**PPP1R2 (Uncharacterized protein), Gallus gallus**

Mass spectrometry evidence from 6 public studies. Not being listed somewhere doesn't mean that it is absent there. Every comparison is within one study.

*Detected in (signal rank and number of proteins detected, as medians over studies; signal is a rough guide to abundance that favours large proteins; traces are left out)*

• midbrain — no. 1500 of 5800 (1 study)
• breast muscle — no. 900 of 1300 (1 study)
• bursa of Fabricius (Gallus gallus with Reticuloendotheliosis virus) — no. 3600 of 5600 (1 study)
• chondrogenic micromass culture — no. 3800 of 5900 (1 study)
• brain — no. 4100 of 6300 (1 study)

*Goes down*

• day 15 vs day 1 of chondrogenic culture, in chondrogenic micromass cultures from chicken embryonic limb bud chondroprogenitor cells: quantified only in Day 1 (n=3)
• day 6 vs day 1 of chondrogenic culture, in chondrogenic micromass cultures from chicken embryonic limb bud chondroprogenitor cells: quantified only in Day 1 (n=3)

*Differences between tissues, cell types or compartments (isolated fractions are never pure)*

• migrasomes (collagen) vs cell body, in Gallus gallus embryo cells: 2x lower (n=3)
• migrasomes (trypsin) vs cell body, in Gallus gallus embryo cells: 2.4x lower (n=2)